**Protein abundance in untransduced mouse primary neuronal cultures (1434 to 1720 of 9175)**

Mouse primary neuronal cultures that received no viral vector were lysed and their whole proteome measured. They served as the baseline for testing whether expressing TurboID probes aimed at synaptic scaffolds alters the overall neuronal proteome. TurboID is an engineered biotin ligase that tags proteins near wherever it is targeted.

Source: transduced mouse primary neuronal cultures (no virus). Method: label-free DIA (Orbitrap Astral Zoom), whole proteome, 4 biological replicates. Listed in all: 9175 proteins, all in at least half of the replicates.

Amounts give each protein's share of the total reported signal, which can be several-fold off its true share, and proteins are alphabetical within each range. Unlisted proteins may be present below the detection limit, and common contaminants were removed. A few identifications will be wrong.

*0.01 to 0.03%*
Aak1
Abcb8
Acaa2
Acad9
Acin1
Acsl1
Actn1
Adam22
Adgrl1
Adprh
Afap1
Ago2
Aimp1
Aldh1l1
Anxa6
Arcn1
Arfgef3
Arglu1
Baz1b
Casp9
Ccar2
Celsr3
Chl1
Chmp6
Cirbp
Clasp1
Comtd1
Copb1
Cops6
Cops8
Copz1
Cpsf7
Crk
Ctnnd1
Cul2
Dbnl
Dnajc7
Dync1li2
Dynll2
Efr3b
Eif3f
Eif4h
Elob
Erc2
Exd2
Exoc3
Faf2
Fbl
Fbxo41
Fhip1b
Fibp
Fkbp3
Flna
Fsd1
Ftl1
Gabbr1
Gar1
Get1
Ggps1
Golgb1
Grb2
Gspt1
Gucy1b1
H1f10
Hadha
Hadhb
Hdac2
Hectd4
Hecw2
Hnrnpul1
Hook3
Hras
Hspa12a
Impa1
Irgq
Itgb1
Itpa
Ivd
Ivns1abp
Kazn
Lcmt1
Lingo1
Lman2
Lrrc14
Lsg1
Mapkap1
Mdn1
Me2
Mecp2
Mrpl47
Mrpl9
Mrps15
Mtnd1
Ndufaf5
Nop58
Nsfl1c
Nudc
Numbl
Nup210
Opa3
Osbpl8
Pcyox1l
Pdcd10
Phgdh
Pi4ka
Pkn1
Plcd1
Plcg1
Pld3
Plec
Ppip5k2
Ppm1e
Ppp2r5c
Ppp3r1
Ppp6c
Prpf31
Prpsap2
Prrt2
Prune1
Prxl2b
Psat1
Psmd5
Ptn
Ptpn23
Rae1
Rangap1
Rap1gap
Rnmt
Rpl38
Rpl39
Rrbp1
Sacm1l
Sae1
Scai
Sdcbp
Sf3b1
Sf3b3
Slc12a5
Slc1a2
Slc1a4
Slc25a19
Slc25a20
Sms
Sncb
Snrnp200
Snrpa1
Snrpb2
Snx4
Snx6
Sord
Srp68
Srr
Srsf4
Strn4
Stt3a
Stum
Stx7
Sub1
Sumo2
Surf6
Thop1
Thumpd1
Thy1
Tm9sf3
Tm9sf4
Tmem30a
Tnpo1
Tnpo2
Tp53bp1
Trappc5
Trim3
Ttyh3
Twf1
Uba6
Ube2d2
Ube2k
Ubr4
Uggt1
Vac14
Vps25
Wdr77
Wdr81
Xpo6
Zzef1

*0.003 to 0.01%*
Abce1
Acsl6
Actr1b
Anapc1
Ankrd13d
Anxa5
Ap3s1
Arfip1
Arhgap32
Atp6v1g1
Bckdk
Camsap3
Cend1
Cep170
Cfdp1
Cox7c
Cycs
Dctn4
Ddx3x
Dgkz
Dlg3
Dmac2l
Drg2
Edc4
Eef1d
Eif5
Etnk1
Exoc8
Foxred1
Fyn
Gfap
Gnai3
Grk2
Gsn
Hdhd2
Hip1r
Huwe1
Ier3ip1
Ints7
Kars1
Kpna3
Lamp1
Map1s
Mblac2
Mvk
Myh9
Ncam2
Ncbp1
Ndrg1
Ndufa5
Ndufs5
Nedd4
Nln
Nmt2
Nos1
Nrxn3
Nsg2
Nt5c3a
Pak3
Pccb
Pclo
Pgm1
Plxna1
Prkca
Prpf6
Ptrh2
Purg
Rab4a
Ralgapa1
Rbm25
Rph3a
Rundc3a
Safb
Sarnp
Sidt2
Slc37a4
Slc39a7
Smurf1
Snrnp40
Snx1
Sorcs2
Ssr3
Ssrp1
Stmn3
Surf4
Tbc1d10b
Timm44
Tm7sf2
Tnpo3
Tollip
Tomm20
Ttc7b
Ttll12
Vat1l
Vbp1
Vps28
Vps33b
Vps8
Wasf3
Wdr37
Xpot
Ylpm1
Znf667